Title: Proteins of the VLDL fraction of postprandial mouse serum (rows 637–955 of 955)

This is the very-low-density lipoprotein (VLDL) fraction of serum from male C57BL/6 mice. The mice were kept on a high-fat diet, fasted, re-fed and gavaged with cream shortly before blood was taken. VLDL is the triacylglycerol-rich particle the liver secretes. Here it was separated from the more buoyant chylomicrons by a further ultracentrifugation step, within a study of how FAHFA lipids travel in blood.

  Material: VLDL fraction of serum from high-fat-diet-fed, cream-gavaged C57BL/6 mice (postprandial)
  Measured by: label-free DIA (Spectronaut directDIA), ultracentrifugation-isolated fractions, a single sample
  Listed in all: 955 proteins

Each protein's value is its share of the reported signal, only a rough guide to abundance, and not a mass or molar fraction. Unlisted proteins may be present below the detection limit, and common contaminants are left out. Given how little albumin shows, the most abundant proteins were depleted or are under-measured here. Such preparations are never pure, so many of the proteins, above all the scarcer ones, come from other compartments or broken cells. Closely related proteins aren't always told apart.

Gene	Protein id	Protein	Share (ppm)	Known location
Ghrl	Q9EQX0	Appetite-regulating hormone	7.7	secreted
Ap1b1	O35643	AP-1 complex subunit beta-1	7.7	cytoplasmic vesicle and clathrin-coated vesicle membrane
Ube2m	P61082	NEDD8-conjugating enzyme Ubc12	7.6	
Dmtn	Q9WV69	Dematin	7.6	cytoplasm and cytosol
Hebp1	Q9R257	Heme-binding protein 1	7.6	cytoplasm
Fcn1	O70165	Ficolin-1	7.5	secreted and cell membrane
Hmgn5	Q9JL35	High mobility group nucleosome-binding domain-containing protein 5	7.5	nucleus
Rpsa	P14206	Small ribosomal subunit protein uS2	7.5	cell membrane and cytoplasm
Cpb2	Q9JHH6	Carboxypeptidase B2	7.5	secreted
Ide	Q9JHR7	Insulin-degrading enzyme	7.4	cytoplasm and cytosol
F13a1	Q8BH61	Coagulation factor XIII A chain	7.4	cytoplasm and secreted
Psma4	Q9R1P0	Proteasome subunit alpha type-4	7.4	cytoplasm and nucleus
Aloxe3	Q9WV07	Hydroperoxide isomerase ALOXE3	7.4	cytoplasm
Rpl22	P67984	Large ribosomal subunit protein eL22	7.4	cytoplasm
Nt5c3a	Q9D020	Cytosolic 5'-nucleotidase 3A	7.4	cytoplasm
Sell	P18337	L-selectin	7.3	cell membrane
Tuba1b/Tuba1a/Tuba1c	P05213	Tubulin alpha-1B chain	7.3	cytoplasm and cytoskeleton
Pcbd1	P61458	Pterin-4-alpha-carbinolamine dehydratase	7.3	cytoplasm and nucleus
Mfge8	P21956	Lactadherin	7.3	membrane and secreted
Cd84	Q18PI6	SLAM family member 5	7.3	cell membrane
Eef2	P58252	Elongation factor 2	7.3	cytoplasm and nucleus
Srxn1	Q9D975	Sulfiredoxin-1	7.3	cytoplasm
Akr1b1	P45376	Aldo-keto reductase family 1 member B1	7.2	cytoplasm
Rab10	P61027	Ras-related protein Rab-10	7.2	cytoplasmic vesicle membrane and Golgi
Alox12	P39655	Polyunsaturated fatty acid lipoxygenase ALOX12	7.2	cytoplasm and cytosol
Pgk1	P09411	Phosphoglycerate kinase 1	7.1	cytoplasm and cytosol
Ddt	O35215	D-dopachrome decarboxylase	7	cytoplasm
Ighv1-47	A0A075B5V8	Immunoglobulin heavy variable 1-47	7	
Il1r2	P27931	Interleukin-1 receptor type 2	7	membrane and cell membrane
Tor3a	Q9ER38	Torsin-3A	7	cytoplasm and endoplasmic reticulum
Blmh	Q8R016	Bleomycin hydrolase	7	cytoplasm and cytoplasmic granule
Ywhaz	P63101	14-3-3 protein zeta/delta	6.9	cytoplasm and melanosome
Tm2d3	Q8BJ83	TM2 domain-containing protein 3	6.8	membrane
Cd48	P18181	CD48 antigen	6.8	cell membrane and membrane raft
Bola1	Q9D8S9	BolA-like protein 1	6.8	mitochondrion
Gpx4	O70325	Phospholipid hydroperoxide glutathione peroxidase GPX4	6.8	mitochondrion and cytoplasm
Prkcsh	O08795	Glucosidase 2 subunit beta	6.7	endoplasmic reticulum
Arf4	P61750	ADP-ribosylation factor 4	6.7	Golgi and membrane
Pithd1	Q8BWR2	PITH domain-containing protein 1	6.7	cytoplasm
Rab1a	P62821	Ras-related protein Rab-1A	6.7	Golgi and endoplasmic reticulum
Lcp1	Q61233	Plastin-2	6.7	cytoplasm and cytoskeleton
Tpd52l2	Q9CYZ2	Tumor protein D54	6.7	
Eef1d	P57776	Elongation factor 1-delta	6.7	nucleus
Boc	Q6AZB0	Brother of CDO	6.6	membrane
Cd59a	O55186	CD59A glycoprotein	6.6	cell membrane and secreted
Sec31a	Q3UPL0	Protein transport protein Sec31A	6.6	cytoplasm and cytoplasmic vesicle
Eif4g1	Q6NZJ6	Eukaryotic translation initiation factor 4 gamma 1	6.5	cytoplasm and nucleus
Prss3b	Q9CPN9	trypsin	6.5	
Ctrb1	Q9CR35	Chymotrypsinogen B	6.5	secreted and extracellular space
Anxa5	P48036	Annexin A5	6.5	
Hnrnpd	Q60668	Heterogeneous nuclear ribonucleoprotein D0	6.5	nucleus and cytoplasm
Comt	O88587	Catechol O-methyltransferase	6.4	cytoplasm and cell membrane
Cfhr1	Q61406	Complement factor H-related 1	6.4	
Arpp19	P56212	cAMP-regulated phosphoprotein 19	6.4	cytoplasm
Gnb1	P62874	Guanine nucleotide-binding protein G(I)/G(S)/G(T) subunit beta-1	6.4	
Adamts1	P97857	A disintegrin and metalloproteinase with thrombospondin motifs 1	6.4	secreted and extracellular space
Zyx	Q62523	Zyxin	6.4	cytoplasm and cytoskeleton
Igkv4-63	A0A075B5M1	Immunoglobulin kappa variable 4-63	6.4	
Myh9	Q8VDD5	Myosin-9	6.4	cytoplasm and cytoskeleton
Mmrn2	A6H6E2	Multimerin-2	6.4	secreted and extracellular space
Ca2	P00920	Carbonic anhydrase 2	6.4	cytoplasm and cell membrane
Rps3	P62908	Small ribosomal subunit protein uS3	6.3	cytoplasm and nucleus
Scg3	P47867	Secretogranin-3	6.3	cytoplasmic vesicle and secretory vesicle
Ngp	O08692	Neutrophilic granule protein	6.3	secreted and cytoplasmic granule
Enpp7	Q3TIW9	Ectonucleotide pyrophosphatase/phosphodiesterase family member 7	6.2	cell membrane
Ppil1	Q9D0W5	Peptidyl-prolyl cis-trans isomerase-like 1	6.2	nucleus
Rbm24/Rbm38	D3Z4I3	RNA-binding protein 24	6.2	nucleus and cytoplasm
Rfesd	Q8K2P6	Rieske domain-containing protein	6.2	
Tpi1	P17751	Triosephosphate isomerase	6.2	cytoplasm
Arl3	Q9WUL7	ADP-ribosylation factor-like protein 3	6.1	Golgi and cytoplasm
Ptbp1	P17225	Polypyrimidine tract-binding protein 1	6.1	nucleus
Ggact	Q923B0	Gamma-glutamylaminecyclotransferase	6.1	
Ifi211	P0DOV1	Interferon-activable protein 211	6	nucleus
Ighv1-5	A0A075B5T5	Immunoglobulin heavy variable V1-5	6	
Hmgb1	P63158	High mobility group protein B1	6	nucleus and cytoplasm
Dnase1	P49183	Deoxyribonuclease-1	5.9	secreted and zymogen granule
Adgre4	Q91ZE5	Adhesion G protein-coupled receptor E4	5.9	cell membrane
Mad2l1	Q9Z1B5	Mitotic spindle assembly checkpoint protein MAD2A	5.8	nucleus and chromosome
Hnrnpc	Q9Z204	Heterogeneous nuclear ribonucleoproteins C1/C2	5.8	nucleus
Twf1	Q91YR1	Twinfilin-1	5.7	cytoplasm and cytoskeleton
Calr	P14211	Calreticulin	5.7	endoplasmic reticulum and cytoplasm
Etfb	Q9DCW4	Electron transfer flavoprotein subunit beta	5.7	mitochondrion
S100a4	P07091	Protein S100-A4	5.7	secreted and nucleus
Vat1	Q62465	Synaptic vesicle membrane protein VAT-1 homolog	5.7	cytoplasm and mitochondrion
Igkv13-84	A0A140T8N3	Immunoglobulin kappa chain variable 13-84	5.7	
Lgalsl	Q8VED9	Galectin-related protein	5.7	
Rbbp9	O88851	Serine hydrolase RBBP9	5.7	
Anxa1	P10107	Annexin A1	5.6	nucleus and cytoplasm
Fbln5	Q9WVH9	Fibulin-5	5.6	secreted and extracellular space
Crkl	P47941	Crk-like protein	5.6	
Pmm2	Q9Z2M7	Phosphomannomutase 2	5.6	cytoplasm
Zbtb8os	Q505B7	Protein archease	5.5	
Kctd12	Q6WVG3	BTB/POZ domain-containing protein KCTD12	5.5	presynaptic cell membrane and postsynaptic cell membrane
Ccdc124	Q9D8X2	Coiled-coil domain-containing protein 124	5.4	cytoplasm and cytoskeleton
H1-2/H1-3	P15864	Histone H1.2	5.4	nucleus and chromosome
Igkv4-91	A0A075B5L2	Immunoglobulin kappa chain variable 4-91	5.4	
Cbx3	P23198	Chromobox protein homolog 3	5.3	nucleus
Ihh	P97812	Indian hedgehog protein	5.3	cell membrane and endoplasmic reticulum
Snap29	Q9ERB0	Synaptosomal-associated protein 29	5.3	cytoplasm and Golgi
Papln	Q9EPX2	Papilin	5.3	secreted
Gpihbp1	Q9D1N2	Glycosylphosphatidylinositol-anchored high density lipoprotein-binding protein 1	5.3	apical cell membrane and basolateral cell membrane
Rhog	P84096	Rho-related GTP-binding protein RhoG	5.3	cell membrane
Ighv7-1	A0A075B5S2	Immunoglobulin heavy variable 7-1	5.2	
Ces1b	D3Z5G7	Carboxylic ester hydrolase	5.2	
Bsg	P18572	Basigin	5.2	cell membrane and photoreceptor inner segment
P01667	P01667	Ig kappa chain V-III region PC 6308	5.2	
Lamp1	P11438	Lysosome-associated membrane glycoprotein 1	5.2	lysosome and endosome membrane
Arl1	P61211	ADP-ribosylation factor-like protein 1	5.1	Golgi and membrane
C8b	Q8BH35	Complement component C8 beta chain	5.1	secreted and target cell membrane
Syap1	Q9D5V6	Synapse-associated protein 1	5.1	cytoplasm and perinuclear region
Fgl2	P12804	Fibroleukin	5	secreted
Ces2e	Q8BK48	Pyrethroid hydrolase Ces2e	5	microsome
Atp6ap2	Q9CYN9	Renin receptor	5	endoplasmic reticulum and lysosome
Itga2b	Q9QUM0	Integrin alpha-IIb	4.9	membrane
Ube2r2	Q6ZWZ2	Ubiquitin-conjugating enzyme E2 R2	4.9	
Olfm3	P63056	Noelin-3	4.9	secreted and synapse
Sdf4	Q61112	45 kDa calcium-binding protein	4.9	Golgi
Lifr	P42703	Leukemia inhibitory factor receptor	4.9	cell membrane and secreted
Smap1	Q91VZ6	Stromal membrane-associated protein 1	4.8	cell membrane
Mst1	P26928	Hepatocyte growth factor-like protein	4.8	secreted
Ezr	P26040	Ezrin	4.7	apical cell membrane and cell projection
Ldha	P06151	L-lactate dehydrogenase A chain	4.7	cytoplasm
Cpne3	Q8BT60	Copine-3	4.7	nucleus and cytoplasm
Ear1	P97426	Eosinophil cationic protein 1	4.6	cytoplasmic granule
Rcsd1	Q3UZA1	CapZ-interacting protein	4.6	
Tmpo	Q61033	Lamina-associated polypeptide 2, isoforms alpha/zeta	4.6	nucleus and chromosome
Psme2	P97372	Proteasome activator complex subunit 2	4.6	
Ighv1-75	A0A075B5Y2	Immunoglobulin heavy variable 1-75	4.5	
Pla2g4a	P47713	Cytosolic phospholipase A2	4.5	cytoplasm and Golgi
Ighv1-78	A0A075B674	Immunoglobulin heavy variable 1-78	4.5	
Sfn	O70456	14-3-3 protein sigma	4.5	cytoplasm and nucleus
Slc3a2	P10852	Amino acid transporter heavy chain SLC3A2	4.4	apical cell membrane and cell membrane
Map4	P27546	Microtubule-associated protein 4	4.4	cytoplasm and cytoskeleton
Adipoq	Q60994	Adiponectin	4.4	secreted
Arpin	Q9D0A3	Arpin	4.4	cell projection and lamellipodium
Ctse	P70269	Cathepsin E	4.4	endosome
P03976	P03976	Ig kappa chain V-II region 17S29.1	4.4	
P01675	P01675	Ig kappa chain V-VI region XRPC 44	4.4	
Vwa5a	Q99KC8	von Willebrand factor A domain-containing protein 5A	4.4	
Arhgef2	Q60875	Rho guanine nucleotide exchange factor 2	4.3	cytoplasm and cytoskeleton
Cltb	Q6IRU5	Clathrin light chain B	4.3	cytoplasmic vesicle membrane and membrane
Dusp3	Q9D7X3	Dual specificity protein phosphatase 3	4.3	nucleus and cytoplasm
Skap2	Q3UND0	Src kinase-associated phosphoprotein 2	4.3	cytoplasm
Slc4a1	P04919	Band 3 anion transport protein	4.3	cell membrane and basolateral cell membrane
Hcls1	P49710	Hematopoietic lineage cell-specific protein	4.3	mitochondrion
Capns1	O88456	Calpain small subunit 1	4.3	cytoplasm and cell membrane
Add2	Q9QYB8	Beta-adducin	4.2	cytoplasm and cytoskeleton
Vcl	Q64727	Vinculin	4.2	cell membrane and cell junction
Fkbp3	Q62446	Peptidyl-prolyl cis-trans isomerase FKBP3	4.2	nucleus
Ighv1-11	A0A0A6YWI9	Immunoglobulin heavy variable V1-11	4.2	
Dhfr	P00375	Dihydrofolate reductase	4.1	mitochondrion and cytoplasm
Myoc	O70624	Myocilin	4.1	secreted and Golgi
Ccs	Q9WU84	Copper chaperone for superoxide dismutase	4.1	cytoplasm
Psapl1	Q8C1C1	Proactivator polypeptide-like 1	4.1	secreted
Tubb4b	P68372	Tubulin beta-4B chain	4.1	cytoplasm and cytoskeleton
Ighv9-1	A0A075B5S1	Immunoglobulin heavy variable 9-1	4.1	
Pdcl3	Q8BVF2	Phosducin-like protein 3	4.1	cytoplasm and perinuclear region
Metap2	O08663	Methionine aminopeptidase 2	4.1	cytoplasm
Naa50	Q6PGB6	N-alpha-acetyltransferase 50	4.1	cytoplasm and nucleus
Nudc	O35685	Nuclear migration protein nudC	4.1	cytoplasm and cytoskeleton
Ist1	Q9CX00	IST1 homolog	4	cytoplasmic vesicle and cytoplasm
Prg4	Q9JM99	Proteoglycan 4	4	secreted
Cnrip1	Q5M8N0	CB1 cannabinoid receptor-interacting protein 1	4	
Rdx	P26043	Radixin	4	cell membrane and cytoplasm
Eif5	P59325	Eukaryotic translation initiation factor 5	4	cytoplasm
Bcl2l13	P59017	Bcl-2-like protein 13	4	mitochondrion
Hgfac	Q9R098	Hepatocyte growth factor activator serine protease	4	secreted
Arl8b	Q9CQW2	ADP-ribosylation factor-like protein 8B	4	late endosome membrane and lysosome
Psma3	O70435	Proteasome subunit alpha type-3	4	cytoplasm and nucleus
Cmbl	Q8R1G2	Carboxymethylenebutenolidase homolog	3.9	cytoplasm and cytosol
Sptbn1	Q62261	Spectrin beta chain, non-erythrocytic 1	3.9	cytoplasm and cytoskeleton
Psma1	Q9R1P4	Proteasome subunit alpha type-1	3.9	cytoplasm and nucleus
Calu	O35887	Calumenin	3.9	endoplasmic reticulum and Golgi
Cstdc5	Q497J0	Cystatin domain containing 5	3.9	
Bmp3	Q8BHE5	Bone morphogenetic protein 3	3.9	secreted
Adh1	P00329	Alcohol dehydrogenase 1	3.9	cytoplasm
Lamp2	P17047	Lysosome-associated membrane glycoprotein 2	3.9	lysosome and endosome membrane
Capn1	O35350	Calpain-1 catalytic subunit	3.9	cytoplasm and cell membrane
Glrx3	Q9CQM9	Glutaredoxin-3	3.8	cytoplasm and cytosol
Akap12	Q9WTQ5	A-kinase anchor protein 12	3.8	cytoplasm and cytoskeleton
Ralb	Q9JIW9	Ras-related protein Ral-B	3.7	cell membrane and midbody
Rab35	Q6PHN9	Ras-related protein Rab-35	3.7	cell membrane and membrane
Prdx3	P20108	Thioredoxin-dependent peroxide reductase, mitochondrial	3.7	mitochondrion and cytoplasm
Cd74	P04441	H-2 class II histocompatibility antigen gamma chain	3.7	late endosome and lysosome
Ighv5-4	A0A075B5P9	Immunoglobulin heavy variable 5-4	3.7	
Ighv7-4	A0A0A6YXL5	Immunoglobulin heavy variable 7-4	3.7	
Gsta3	P30115	Glutathione S-transferase A3	3.7	cytoplasm
Serbp1	Q9CY58	SERPINE1 mRNA-binding protein 1	3.7	cytoplasm and nucleus
Fstl1	Q62356	Follistatin-related protein 1	3.7	secreted
Gnb2	P62880	Guanine nucleotide-binding protein G(I)/G(S)/G(T) subunit beta-2	3.7	cytoplasm and perinuclear region
Hs1bp3	Q3TC93	HCLS1-binding protein 3	3.7	
Vwf	Q8CIZ8	von Willebrand factor	3.6	secreted and extracellular space
Glod4	Q9CPV4	Glyoxalase domain-containing protein 4	3.6	mitochondrion
Col11a1	Q61245	Collagen alpha-1(XI) chain	3.6	secreted and extracellular space
Itgb3	O54890	Integrin beta-3	3.6	cell membrane and cell projection
Cyb5r3	Q9DCN2	NADH-cytochrome b5 reductase 3	3.6	endoplasmic reticulum and mitochondrion
H6pd	Q8CFX1	GDH/6PGL endoplasmic bifunctional protein	3.5	endoplasmic reticulum
Mt2	P02798	Metallothionein-2	3.5	
Ctss	O70370	Cathepsin S	3.5	lysosome and secreted
Htatip2	Q9Z2G9	Protein HTATIP2	3.5	cytoplasm
Snx2	Q9CWK8	Sorting nexin-2	3.4	early endosome membrane and cell projection
Pdia3	P27773	Protein disulfide-isomerase A3	3.4	endoplasmic reticulum and melanosome
Gstm1	P10649	Glutathione S-transferase Mu 1	3.4	cytoplasm
Rsu1	Q01730	Ras suppressor protein 1	3.4	
Tppp3	Q9CRB6	Tubulin polymerization-promoting protein family member 3	3.4	cytoplasm and cytoskeleton
Me1	P06801	NADP-dependent malic enzyme	3.4	cytoplasm
Snx15	Q91WE1	Sorting nexin-15	3.4	cytoplasm and membrane
Psmb3	Q9R1P1	Proteasome subunit beta type-3	3.4	cytoplasm and nucleus
F11r	O88792	Junctional adhesion molecule A	3.3	cell junction and tight junction
Nid2	O88322	Nidogen-2	3.3	secreted and extracellular space
Rab27b	Q99P58	Ras-related protein Rab-27B	3.3	membrane and late endosome
Grb2	Q60631	Growth factor receptor-bound protein 2	3.3	nucleus and cytoplasm
Sod3	O09164	Extracellular superoxide dismutase [Cu-Zn]	3.2	secreted and extracellular space
Fam3d	P97805	Protein FAM3D	3.2	secreted
Eno1	P17182	Alpha-enolase	3.2	cytoplasm and cell membrane
Scgb1b29	E9PWZ2	ABPA7	3.2	
Ighv8-5	A0A0A6YY60	Immunoglobulin heavy variable V8-5	3.2	
Hsp90ab1	P11499	Heat shock protein HSP 90-beta	3.1	cytoplasm and melanosome
Palm	Q9Z0P4	Paralemmin-1	3.1	cell membrane and cell projection
Ighv7-3	A0A075B5R2	Immunoglobulin heavy variable 7-3	3.1	
Nmt1	O70310	Glycylpeptide N-tetradecanoyltransferase 1	3	cytoplasm and cytosol
Hsp90b1	P08113	Endoplasmin	3	endoplasmic reticulum and sarcoplasmic reticulum lumen
Tcea1	P10711	Transcription elongation factor A protein 1	3	nucleus
Hmcn2	A2AJ76	Hemicentin-2	3	secreted and extracellular space
Tor2a	Q8R1J9	Torsin-2A	3	endoplasmic reticulum
Apcs	P12246	Serum amyloid P-component	2.9	secreted
Serpinb1a	Q9D154	Leukocyte elastase inhibitor A	2.9	secreted and cytoplasm
Islr	Q6GU68	Immunoglobulin superfamily containing leucine-rich repeat protein	2.9	secreted
Igf1	P05017	Insulin-like growth factor 1	2.9	secreted
Clec4f	P70194	C-type lectin domain family 4 member F	2.9	membrane
Angptl8	Q8R1L8	Angiopoietin-like protein 8	2.9	secreted
Igkv12-38	A0A0G2JEI7	Immunoglobulin kappa chain variable 12-38	2.9	
Pnp	P23492	Purine nucleoside phosphorylase	2.9	cytoplasm
Chmp2a	Q9DB34	Charged multivesicular body protein 2a	2.8	late endosome membrane and cytoplasm
Cd36	Q08857	Platelet glycoprotein 4	2.8	cell membrane and apical cell membrane
Tgfbi	P82198	Transforming growth factor-beta-induced protein ig-h3	2.8	secreted and extracellular space
Dmp1	O55188	Dentin matrix acidic phosphoprotein 1	2.8	nucleus and cytoplasm
Mttp	O08601	Microsomal triglyceride transfer protein large subunit	2.7	endoplasmic reticulum and Golgi
Creg1	O88668	Protein CREG1	2.7	secreted
Ighv1-15	A0A0A6YXA5	Immunoglobulin heavy variable 1-15	2.7	
Apobr	Q8VBT6	Apolipoprotein B receptor	2.7	cell membrane
Pgrmc1	O55022	Membrane-associated progesterone receptor component 1	2.6	microsome membrane and endoplasmic reticulum
Ighv3-6	P18531	Ig heavy chain V region 3-6	2.6	
Fyb1	O35601	FYN-binding protein 1	2.6	cytoplasm and nucleus
Cd248	Q91V98	Endosialin	2.6	membrane
Tkt	P40142	Transketolase	2.6	
Nras/Kras/Hras	P08556	GTPase NRas	2.5	cell membrane and Golgi
Csf1r	P09581	Macrophage colony-stimulating factor 1 receptor	2.5	cell membrane
Myot	Q9JIF9	Myotilin	2.4	cell membrane and sarcolemma
Ahcy	P50247	Adenosylhomocysteinase	2.4	cytoplasm and melanosome
Atp5f1b	P56480	ATP synthase F(1) complex catalytic subunit beta, mitochondrial	2.4	mitochondrion
Thtpa	Q8JZL3	Thiamine-triphosphatase	2.4	cytoplasm
Mdh2	P08249	Malate dehydrogenase, mitochondrial	2.4	mitochondrion
Ppih	Q9D868	Peptidyl-prolyl cis-trans isomerase H	2.4	nucleus and cytoplasm
Mesd	Q9ERE7	LRP chaperone MESD	2.4	endoplasmic reticulum
Nherf1	P70441	Na(+)/H(+) exchange regulatory cofactor NHE-RF1	2.3	cytoplasm and apical cell membrane
Antxr2	Q6DFX2	Anthrax toxin receptor 2	2.3	membrane
Habp2	Q8K0D2	Factor VII-activating protease	2.3	secreted
Lcn2	P11672	Neutrophil gelatinase-associated lipocalin	2.3	secreted and cytoplasmic granule lumen
Tpp2	Q64514	Tripeptidyl-peptidase 2	2.3	cytoplasm and nucleus
Apmap	Q9D7N9	Adipocyte plasma membrane-associated protein	2.3	membrane
Vps13a	Q5H8C4	Intermembrane lipid transfer protein VPS13A	2.3	mitochondrion and endoplasmic reticulum
Ces2c	Q91WG0	Acylcarnitine hydrolase	2.3	microsome and endoplasmic reticulum
Agfg1	Q8K2K6	Arf-GAP domain and FG repeat-containing protein 1	2.3	nucleus and cytoplasmic vesicle
Icam1	P13597	Intercellular adhesion molecule 1	2.2	membrane
Trem2	Q99NH8	Triggering receptor expressed on myeloid cells 2	2.2	cell membrane and secreted
Olfm1	O88998	Noelin	2.2	secreted and synapse
Ppa1	Q9D819	Inorganic pyrophosphatase	2.2	cytoplasm
Steap3	Q8CI59	Metalloreductase STEAP3	2.2	endosome membrane
Gda	Q9R111	Guanine deaminase	2.2	
Gp1ba	O35930	Platelet glycoprotein Ib alpha chain	2.2	membrane
Ndrg2	Q9QYG0	Protein NDRG2	2.2	cytoplasm and perinuclear region
Psma6	Q9QUM9	Proteasome subunit alpha type-6	2.2	cytoplasm and nucleus
Ube2l3	P68037	Ubiquitin-conjugating enzyme E2 L3	2.1	nucleus and cytoplasm
Btd	Q8CIF4	Biotinidase	2.1	secreted and extracellular space
Ggh	Q9Z0L8	Gamma-glutamyl hydrolase	2.1	secreted and extracellular space
Cep170	Q6A065	Centrosomal protein of 170 kDa	2.1	cytoplasm and cytoskeleton
Igkv2-112	P01627	Immunoglobulin kappa variable 2-112	2.1	
Prxl2a	Q9CYH2	Peroxiredoxin-like 2A	2.1	cytoplasm and secreted
Dcun1d1	Q9QZ73	DCN1-like protein 1	2.1	nucleus and cytoplasm
P01629	P01629	Ig kappa chain V-II region 2S1.3	2	
Hspe1	Q64433	10 kDa heat shock protein, mitochondrial	2	mitochondrion
Chmp1b1	Q99LU0	Charged multivesicular body protein 1B1	2	cytoplasm and cytosol
Lad1	P57016	Ladinin-1	1.8	secreted and extracellular space
Mpp1	P70290	55 kDa erythrocyte membrane protein	1.8	cell membrane and cell projection
Myl11	P97457	Myosin regulatory light chain 11	1.8	
Dnajb2	Q9QYI5	DnaJ homolog subfamily B member 2	1.7	cytoplasm and nucleus
Fgf21	Q9JJN1	Fibroblast growth factor 21	1.7	secreted
Got1	P05201	Aspartate aminotransferase, cytoplasmic	1.7	cytoplasm
Ncl	P09405	Nucleolin	1.7	nucleus and nucleolus
Amy1	P00687	Alpha-amylase 1	1.7	secreted
Mettl9	Q9EPL4	Protein-L-histidine N-pros-methyltransferase	1.7	endoplasmic reticulum and mitochondrion
Il2rg	P34902	Cytokine receptor common subunit gamma	1.7	cell membrane and cell surface
Ywhae	P62259	14-3-3 protein epsilon	1.6	nucleus and cytoplasm
Ighv1-43	A0A075B5V7	Immunoglobulin heavy variable V1-43	1.6	
Nme2	Q01768	Nucleoside diphosphate kinase B	1.6	cytoplasm and cell projection
Tor1a	Q9ER39	Torsin-1A	1.5	endoplasmic reticulum and nucleus
Bid	P70444	BH3-interacting domain death agonist	1.5	cytoplasm and mitochondrion
Rab8a	P55258	Ras-related protein Rab-8A	1.5	cell membrane and Golgi
Coro1a	O89053	Coronin-1A	1.5	cytoplasm and cytoskeleton
Igkv14-130	A0A0G2JF45	Immunoglobulin kappa variable 14-130	1.5	
Psme3	P61290	Proteasome activator complex subunit 3	1.5	nucleus and cytoplasm
Igkv13-85	A0A075B666	Immunoglobulin kappa chain variable 13-85	1.4	
Sugt1	Q9CX34	Protein SGT1 homolog	1.3	cytoplasm and nucleus
Pon3	Q62087	Serum paraoxonase/lactonase 3	1.3	secreted and extracellular space
Cyrib	Q921M7	CYFIP-related Rac1 interactor B	1.2	membrane and mitochondrion
Snrpd3	P62320	Small nuclear ribonucleoprotein Sm D3	1.2	cytoplasm and cytosol
Ighv2-2	A0A075B5P8	Immunoglobulin heavy variable 2-2	1.1	
Ugt2b17	P17717	UDP-glucuronosyltransferase 2B17	1.1	endoplasmic reticulum
Sgce	O70258	Epsilon-sarcoglycan	1.1	cell membrane and sarcolemma
Ighv5-12	P18525	Ig heavy chain V region 5-84	1.1	
Plxdc2	Q9DC11	Plexin domain-containing protein 2	1	membrane
Cela1	Q91X79	Chymotrypsin-like elastase family member 1	1	secreted
Igkv4-53	A0A075B677	Immunoglobulin kappa variable 4-53	0.99	
Idh1	O88844	Isocitrate dehydrogenase [NADP] cytoplasmic	0.96	cytoplasm and cytosol
Iglc2	P01844	Ig lambda-2 chain C region	0.95	
Igkv9-124	A0A075B5K2	Immunoglobulin kappa chain variable 9-124	0.94	
Fermt3	Q8K1B8	Fermitin family homolog 3	0.85	cell projection and podosome
Adgre5	Q9Z0M6	Adhesion G protein-coupled receptor E5	0.54	cell membrane and secreted